Title: CDV3 homolog (CDV3), Macaca fascicularis

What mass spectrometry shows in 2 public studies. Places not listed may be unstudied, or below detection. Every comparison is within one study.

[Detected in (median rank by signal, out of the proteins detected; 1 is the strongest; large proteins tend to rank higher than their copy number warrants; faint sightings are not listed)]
* cerebral cortex: #1200 of 5300 (1 study)
* spinal cord: #1400 of 5200 (1 study)
* liver: #1900 of 4300 (1 study)